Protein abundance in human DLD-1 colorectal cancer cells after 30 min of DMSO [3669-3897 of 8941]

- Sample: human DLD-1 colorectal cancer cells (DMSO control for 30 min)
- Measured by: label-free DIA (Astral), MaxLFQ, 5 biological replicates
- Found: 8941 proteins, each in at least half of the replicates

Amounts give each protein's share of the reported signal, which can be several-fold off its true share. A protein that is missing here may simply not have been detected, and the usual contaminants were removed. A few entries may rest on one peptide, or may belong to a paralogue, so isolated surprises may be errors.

WDR44 (WD repeat-containing protein 44): 21 ppm; CDH17 (Cadherin-17): 21 ppm; ZNF830 (Zinc finger protein 830): 21 ppm; CHD2 (Chromodomain-helicase-DNA-binding protein 2): 21 ppm; MRGBP (MRG/MORF4L-binding protein): 21 ppm; TCAF1 (TRPM8 channel-associated factor 1): 21 ppm; WDR59 (GATOR2 complex protein WDR59): 21 ppm; AARSD1 (Alanyl-tRNA editing protein Aarsd1): 21 ppm; LEMD2 (LEM domain-containing protein 2): 21 ppm; NFYA (Nuclear transcription factor Y subunit alpha): 21 ppm; TACC1 (Transforming acidic coiled-coil-containing protein 1): 21 ppm; ESRP2 (Epithelial splicing regulatory protein 2): 21 ppm; TPX2 (Targeting protein for Xklp2): 21 ppm; MYD88 (Myeloid differentiation primary response protein MyD88): 21 ppm; NAB2 (NGFI-A-binding protein 2): 21 ppm; CLN3 (Battenin): 21 ppm; DHX57 (Putative ATP-dependent RNA helicase DHX57): 21 ppm; H6PD (GDH/6PGL endoplasmic bifunctional protein): 21 ppm; MTX3 (Metaxin-3): 21 ppm; ICMT (Protein-S-isoprenylcysteine O-methyltransferase): 21 ppm.
NRAS (GTPase NRas): 21 ppm; PAK1IP1 (p21-activated protein kinase-interacting protein 1): 21 ppm; NAF1 (H/ACA ribonucleoprotein complex non-core subunit NAF1): 21 ppm; ROMO1 (Reactive oxygen species modulator 1): 21 ppm; PIGT (GPI-anchor transamidase component PIGT): 21 ppm; CDK4 (Cyclin-dependent kinase 4): 21 ppm; UQCR11 (Cytochrome b-c1 complex subunit 10): 21 ppm; WDHD1 (WD repeat and HMG-box DNA-binding protein 1): 21 ppm; RNF113A (E3 ubiquitin-protein ligase RNF113A): 21 ppm; MTERF3 (Transcription termination factor 3, mitochondrial): 21 ppm; FNDC3A (Fibronectin type-III domain-containing protein 3A): 21 ppm; WDR11 (WD repeat-containing protein 11): 21 ppm; FAM76B (Protein FAM76B): 21 ppm; ATF6 (Cyclic AMP-dependent transcription factor ATF-6 alpha): 21 ppm; AGR2 (Anterior gradient protein 2 homolog): 21 ppm; ABCC4 (ATP-binding cassette sub-family C member 4): 21 ppm; CCNY (Cyclin-Y): 20 ppm; RAB11FIP1 (Rab11 family-interacting protein 1): 20 ppm; YME1L1 (ATP-dependent zinc metalloprotease YME1L1): 20 ppm; OPTN (Optineurin): 20 ppm.
MID1 (E3 ubiquitin-protein ligase Midline-1): 20 ppm; RDH14 (Retinol dehydrogenase 14): 20 ppm; PURB (Transcriptional regulator protein Pur-beta): 20 ppm; MAN2B1 (Lysosomal alpha-mannosidase): 20 ppm; FUNDC2 (FUN14 domain-containing protein 2): 20 ppm; ARL6IP6 (ADP-ribosylation factor-like protein 6-interacting protein 6): 20 ppm; ATG4B (Cysteine protease ATG4B): 20 ppm; KIFAP3 (Kinesin-associated protein 3): 20 ppm; YES1 (Tyrosine-protein kinase Yes): 20 ppm; MDP1 (Magnesium-dependent phosphatase 1): 20 ppm; MRPL32 (Large ribosomal subunit protein bL32m): 20 ppm; TMEM106B (Transmembrane protein 106B): 20 ppm; LMBRD1 (Lysosomal cobalamin transport escort protein LMBD1): 20 ppm; KNOP1 (Lysine-rich nucleolar protein 1): 20 ppm; LMO7 (LIM domain only protein 7): 20 ppm; SAAL1 (Protein SAAL1): 20 ppm; ELF1 (ETS-related transcription factor Elf-1): 20 ppm; LGMN (Legumain): 20 ppm; HMGCR (3-hydroxy-3-methylglutaryl-coenzyme A reductase): 20 ppm; NUDT4 (Diphosphoinositol polyphosphate phosphohydrolase 2): 20 ppm.
UQCC1 (Ubiquinol-cytochrome c reductase complex assembly factor 1): 20 ppm; ABR (Active breakpoint cluster region-related protein): 20 ppm; ASDURF (ASNSD1 upstream open reading frame protein): 20 ppm; RPP40 (Ribonuclease P protein subunit p40): 20 ppm; LYSMD2 (LysM and putative peptidoglycan-binding domain-containing protein 2): 20 ppm; GALNT6 (Polypeptide N-acetylgalactosaminyltransferase 6): 20 ppm; TOM1 (Target of Myb1 membrane trafficking protein): 20 ppm; SUGP2 (SURP and G-patch domain-containing protein 2): 20 ppm; PRXL2B (Prostamide/prostaglandin F synthase): 20 ppm; F3 (Tissue factor): 20 ppm; SASH1 (SAM and SH3 domain-containing protein 1): 20 ppm; PAK1 (Serine/threonine-protein kinase PAK 1): 20 ppm; TIMM10 (Mitochondrial import inner membrane translocase subunit Tim10): 20 ppm; TENT4B (Terminal nucleotidyltransferase 4B): 20 ppm; RBM5 (RNA-binding protein 5): 20 ppm; TOM1L2 (TOM1-like protein 2): 20 ppm; GLRX (Glutaredoxin-1): 20 ppm; EXOC5 (Exocyst complex component 5): 20 ppm; ITPR2 (Inositol 1,4,5-trisphosphate-gated calcium channel ITPR2): 20 ppm; NDUFA11 (NADH dehydrogenase [ubiquinone] 1 alpha subcomplex subunit 11): 20 ppm.
DYM (Dymeclin): 20 ppm; RRAGC (Ras-related GTP-binding protein C): 20 ppm; CSK (Tyrosine-protein kinase CSK): 20 ppm; CCZ1B/CCZ1 (Vacuolar fusion protein CCZ1 homolog B): 20 ppm; FAM83H (Protein FAM83H): 20 ppm; BSDC1 (BSD domain-containing protein 1): 20 ppm; CC2D1B (Coiled-coil and C2 domain-containing protein 1B): 20 ppm; SGF29 (SAGA-associated factor 29): 20 ppm; THBS1 (Thrombospondin-1): 20 ppm; LRRFIP2 (Leucine-rich repeat flightless-interacting protein 2): 20 ppm; GNB4 (Guanine nucleotide-binding protein subunit beta-4): 20 ppm, detected in 4 of 5; NRM (Nurim): 20 ppm; XRN1 (5'-3' exoribonuclease 1): 20 ppm; PARP4 (Protein mono-ADP-ribosyltransferase PARP4): 20 ppm; RIOK1 (Serine/threonine-protein kinase RIO1): 20 ppm; SLC27A4 (Long-chain fatty acid transport protein 4): 20 ppm; COG5 (Conserved oligomeric Golgi complex subunit 5): 20 ppm; ZNF552 (Zinc finger protein 552): 20 ppm; RSL24D1 (Probable ribosome biogenesis protein RLP24): 20 ppm; TFDP1 (Transcription factor Dp-1): 20 ppm.
DBR1 (Lariat debranching enzyme): 20 ppm; FMC1 (Protein FMC1 homolog): 20 ppm; LRRC42 (Leucine-rich repeat-containing protein 42): 20 ppm; MICU2 (Calcium uptake protein 2, mitochondrial): 20 ppm; LCLAT1 (Lysocardiolipin acyltransferase 1): 20 ppm; STX10 (Syntaxin-10): 20 ppm; MED19 (Mediator of RNA polymerase II transcription subunit 19): 20 ppm; MIS12 (Protein MIS12 homolog): 20 ppm; PNPLA2 (Patatin-like phospholipase domain-containing protein 2): 20 ppm; MRPS11 (Small ribosomal subunit protein uS11m): 20 ppm; VPS52 (Vacuolar protein sorting-associated protein 52 homolog): 20 ppm; RFC1 (Replication factor C subunit 1): 20 ppm; EMC6 (ER membrane protein complex subunit 6): 20 ppm; GNPDA2 (Glucosamine-6-phosphate deaminase 2): 20 ppm; SLC30A7 (Zinc transporter 7): 20 ppm; DNAJC1 (DnaJ homolog subfamily C member 1): 20 ppm; TRRAP (Transformation/transcription domain-associated protein): 20 ppm; LEMD3 (Inner nuclear membrane protein Man1): 20 ppm; PI4K2A (Phosphatidylinositol 4-kinase type 2-alpha): 20 ppm; PREPL (Prolyl endopeptidase-like): 20 ppm.
NAGA (Alpha-N-acetylgalactosaminidase): 20 ppm; EDIL3 (EGF-like repeat and discoidin I-like domain-containing protein 3): 20 ppm, detected in 4 of 5; PHF3 (PHD finger protein 3): 20 ppm; YLPM1 (YLP motif-containing protein 1): 20 ppm; PSMG4 (Proteasome assembly chaperone 4): 20 ppm; DCAF1 (DDB1- and CUL4-associated factor 1): 20 ppm; CLU (Clusterin): 20 ppm; RP2 (Protein XRP2): 20 ppm; FAM118B (Protein FAM118B): 20 ppm; RPF1 (Ribosome production factor 1): 20 ppm; SIRT1 (NAD-dependent protein deacetylase sirtuin-1): 20 ppm; NT5DC3 (5'-nucleotidase domain-containing protein 3): 20 ppm; CHPF (Chondroitin sulfate synthase 2): 20 ppm; RAB8B (Ras-related protein Rab-8B): 20 ppm; IER3IP1 (Immediate early response 3-interacting protein 1): 20 ppm; SYVN1 (E3 ubiquitin-protein ligase synoviolin): 20 ppm; UNC119B (Protein unc-119 homolog B): 20 ppm; VPS36 (Vacuolar protein-sorting-associated protein 36): 20 ppm; CDK6 (Cyclin-dependent kinase 6): 20 ppm; CSNK1E (Casein kinase I isoform epsilon): 20 ppm.
CGGBP1 (CGG triplet repeat-binding protein 1): 20 ppm; BCAP29 (B-cell receptor-associated protein 29): 20 ppm; EPB41L5 (Band 4.1-like protein 5): 20 ppm; IFT27 (Intraflagellar transport protein 27 homolog): 20 ppm; LARP7 (La-related protein 7): 20 ppm; PDCD2 (Programmed cell death protein 2): 20 ppm; LDLRAP1 (Low density lipoprotein receptor adapter protein 1): 20 ppm; GLYR1 (Cytokine-like nuclear factor N-PAC): 20 ppm; CHAF1B (Chromatin assembly factor 1 subunit B): 19 ppm; MBLAC2 (Acyl-coenzyme A thioesterase MBLAC2): 19 ppm; AKTIP (AKT-interacting protein): 19 ppm; UBE4B (Ubiquitin conjugation factor E4 B): 19 ppm; ATE1 (Arginyl-tRNA--protein transferase 1): 19 ppm; SBNO1 (Protein strawberry notch homolog 1): 19 ppm; THUMPD3 (tRNA (guanine(6)-N(2))-methyltransferase THUMP3): 19 ppm; ANAPC13 (Anaphase-promoting complex subunit 13): 19 ppm; MITD1 (MIT domain-containing protein 1): 19 ppm; HABP4 (Intracellular hyaluronan-binding protein 4): 19 ppm; WLS (Protein wntless homolog): 19 ppm; WASHC2A (WASH complex subunit 2A): 19 ppm.
TIMM29 (Mitochondrial import inner membrane translocase subunit Tim29): 19 ppm; SYF2 (Pre-mRNA-splicing factor SYF2): 19 ppm; EXOC1 (Exocyst complex component 1): 19 ppm; SPAST (Spastin): 19 ppm; VHL (von Hippel-Lindau disease tumor suppressor): 19 ppm; B4GALT1 (Beta-1,4-galactosyltransferase 1): 19 ppm; AAMDC (Mth938 domain-containing protein): 19 ppm; TERF2IP (Telomeric repeat-binding factor 2-interacting protein 1): 19 ppm; TRAM1 (Translocating chain-associated membrane protein 1): 19 ppm; BLOC1S6 (Biogenesis of lysosome-related organelles complex 1 subunit 6): 19 ppm; KIF18B (Kinesin-like protein KIF18B): 19 ppm; RICTOR (Rapamycin-insensitive companion of mTOR): 19 ppm; GTF2H1 (General transcription factor IIH subunit 1): 19 ppm; ECT2 (Protein ECT2): 19 ppm; AIF1L (Allograft inflammatory factor 1-like): 19 ppm; FOXRED1 (FAD-dependent oxidoreductase domain-containing protein 1): 19 ppm; ZMAT2 (Zinc finger matrin-type protein 2): 19 ppm; TFCP2 (Alpha-globin transcription factor CP2): 19 ppm; ARHGAP5 (Rho GTPase-activating protein 5): 19 ppm; RMND5A (E3 ubiquitin-protein transferase RMND5A): 19 ppm.
ZZEF1 (Zinc finger ZZ-type and EF-hand domain-containing protein 1): 19 ppm; AKT2 (RAC-beta serine/threonine-protein kinase): 19 ppm; EARS2 (Nondiscriminating glutamyl-tRNA synthetase EARS2, mitochondrial): 19 ppm; ZNF706 (Zinc finger protein 706): 19 ppm; ALKBH5 (RNA demethylase ALKBH5): 19 ppm; MRPL22 (Large ribosomal subunit protein uL22m): 19 ppm; DHRS1 (Dehydrogenase/reductase SDR family member 1): 19 ppm; NCAPD3 (Condensin-2 complex subunit D3): 19 ppm; ZSWIM8 (Zinc finger SWIM domain-containing protein 8): 19 ppm; PKN1 (Serine/threonine-protein kinase N1): 19 ppm; HAUS1 (HAUS augmin-like complex subunit 1): 19 ppm; RNF149 (E3 ubiquitin-protein ligase RNF149): 19 ppm; PRRC2B (Protein PRRC2B): 19 ppm; CCDC9 (Coiled-coil domain-containing protein 9): 19 ppm; UACA (Uveal autoantigen with coiled-coil domains and ankyrin repeats): 19 ppm; UBE2Q1 (Ubiquitin-conjugating enzyme E2 Q1): 19 ppm; VTI1A (Vesicle transport through interaction with t-SNAREs homolog 1A): 19 ppm; CLDN2 (Claudin-2): 19 ppm; EXOC2 (Exocyst complex component 2): 19 ppm; SNTB2 (Beta-2-syntrophin): 19 ppm.
HDGFL3 (Hepatoma-derived growth factor-related protein 3): 19 ppm; MED23 (Mediator of RNA polymerase II transcription subunit 23): 19 ppm; ANAPC1 (Anaphase-promoting complex subunit 1): 19 ppm; SNX4 (Sorting nexin-4): 19 ppm; NUDT8 (Mitochondrial coenzyme A diphosphatase NUDT8): 19 ppm; CTTNBP2NL (CTTNBP2 N-terminal-like protein): 19 ppm; ADNP (Activity-dependent neuroprotector homeobox protein): 19 ppm; ACBD6 (Acyl-CoA-binding domain-containing protein 6): 19 ppm; ARIH2 (E3 ubiquitin-protein ligase ARIH2): 19 ppm; TNNC1 (Troponin C, slow skeletal and cardiac muscles): 19 ppm; PTPRG (Receptor-type tyrosine-protein phosphatase gamma): 19 ppm; SLX9 (Ribosome biogenesis protein SLX9 homolog): 19 ppm; PDXP (Chronophin): 19 ppm; TPM2 (Tropomyosin beta chain): 19 ppm; PPIL3 (Peptidyl-prolyl cis-trans isomerase-like 3): 19 ppm; TMBIM1 (Protein lifeguard 3): 19 ppm; EFL1 (Elongation factor-like GTPase 1): 19 ppm; TBC1D23 (TBC1 domain family member 23): 19 ppm; RPRD2 (Regulation of nuclear pre-mRNA domain-containing protein 2): 19 ppm; KIFC1 (Kinesin-like protein KIFC1): 19 ppm.
TSPAN8 (Tetraspanin-8): 19 ppm; FCHO2 (F-BAR domain only protein 2): 19 ppm; CDH3 (Cadherin-3): 19 ppm; MED27 (Mediator of RNA polymerase II transcription subunit 27): 19 ppm; PTDSS2 (Phosphatidylserine synthase 2): 19 ppm; HS2ST1 (Heparan sulfate 2-O-sulfotransferase 1): 19 ppm; BPNT2 (Golgi-resident adenosine 3',5'-bisphosphate 3'-phosphatase): 19 ppm; ANKHD1 (Ankyrin repeat and KH domain-containing protein 1): 19 ppm; FBXO30 (F-box only protein 30): 19 ppm.